== PC P-16:0_20:4 ==

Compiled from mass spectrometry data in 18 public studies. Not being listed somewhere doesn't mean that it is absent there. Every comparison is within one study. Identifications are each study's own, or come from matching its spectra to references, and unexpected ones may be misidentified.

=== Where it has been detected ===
• blood plasma (Mus musculus); 4 studies
• blood plasma (Homo sapiens); 2 studies
• 17CM98 cells (Canis lupus familiaris); 1 study
• Abram cells (Canis lupus familiaris); 1 study
• Angus cells (Canis lupus familiaris); 1 study
• Bliley cells (Canis lupus familiaris); 1 study
• C2 cells (Canis lupus familiaris); 1 study
• CML10C2 cells (Canis lupus familiaris); 1 study
• CML6M cells (Canis lupus familiaris); 1 study
• CMT12 cells (Canis lupus familiaris); 1 study
• CMT27 cells (Canis lupus familiaris); 1 study
• CTAC cells (Canis lupus familiaris); 1 study
• Cindy-HSA cells (Canis lupus familiaris); 1 study
• D17 cells (Canis lupus familiaris); 1 study
• DH82 cells (Canis lupus familiaris); 1 study
• Den-HSA cells (Canis lupus familiaris); 1 study
• Gracie cells (Canis lupus familiaris); 1 study
• HMPOS cells (Canis lupus familiaris); 1 study
• Jones cells (Canis lupus familiaris); 1 study
• Kinsey cells (Canis lupus familiaris); 1 study
• McKinley cells (Canis lupus familiaris); 1 study
• Moresco cells (Canis lupus familiaris); 1 study
• Nike cells (Canis lupus familiaris); 1 study
• OS24 cells (Canis lupus familiaris); 1 study
• OSA8 cells (Canis lupus familiaris); 1 study
• PARKS cells (Canis lupus familiaris); 1 study
• SB cells (Canis lupus familiaris); 1 study
• STSA-1 cells (Canis lupus familiaris); 1 study
• Tyler1 cells (Canis lupus familiaris); 1 study
• Tyler2 cells (Canis lupus familiaris); 1 study
• Yamane cells (Canis lupus familiaris); 1 study
• blood serum (Homo sapiens); 1 study
• dedifferentiated liposarcoma cells (Homo sapiens); 1 study
• subcutaneous adipose tissue (Homo sapiens); 1 study
• visceral adipose tissue (Homo sapiens); 1 study
• aortic valve (Homo sapiens); 1 study
• U2OS cells (Homo sapiens); 1 study
• HT-1080 cells (Homo sapiens); 1 study
• cecal contents (Mus musculus); 1 study
• heart (Mus musculus); 1 study
• feces (Mus musculus); 1 study
• ear skin (Mus musculus); 1 study
• heart ventricle (Mus musculus); 1 study

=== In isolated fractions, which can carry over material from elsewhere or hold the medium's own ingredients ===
• skeletal muscle, mitochondria (Homo sapiens); 1 study
• kidney cortex, mitochondria (Rattus norvegicus); 1 study

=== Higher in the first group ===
• atria of approximately 20-week-old male FVB/N mice; dnPI3K transgene (homozygous) vs non-transgenic, males: 1.6x (n=7)
• cecal content of cefoperazone-treated adult C57BL/6 mice; 30 h after C. difficile challenge vs before challenge: 3.1x (n=7)
• ventricles of 26-week-old female mice; alkylglycerol diet vs standard chow, in dilated cardiomyopathy: 2.1x (n=7)
• ventricles of 26-week-old female mice; alkylglycerol diet vs standard chow, in non-transgenic mice: 2.4x (n=11)
• ventricles of 26-week-old male mice; alkylglycerol diet vs standard chow, in dilated cardiomyopathy: 1.9x (n=8)
• ventricles of 26-week-old male mice; alkylglycerol diet vs standard chow, in non-transgenic mice: 2.2x (n=7)
• human U2OS osteosarcoma cells expressing Dmr-PERK; dimerizer (24 h) vs untreated: 1.6x (n=3)

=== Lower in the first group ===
• EDTA blood plasma of 10-month-old male db/db mice vs EDTA blood plasma of 10-month-old male db/m mice; db/db diabetic vs db/m control, both at night (ZT17): 1.9x (n=3)

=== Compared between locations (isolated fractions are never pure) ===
• Homo sapiens; visceral vs subcutaneous adipose tissue, obese: 2x lower (n=6)